FAHFA 18:2_18:0;O

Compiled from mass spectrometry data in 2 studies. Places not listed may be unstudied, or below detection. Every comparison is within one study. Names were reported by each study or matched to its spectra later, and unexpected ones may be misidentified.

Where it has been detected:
whole body (Haemonchus contortus)  1 study
intestinal lumen (Homo sapiens)  1 study
stool (Homo sapiens)  1 study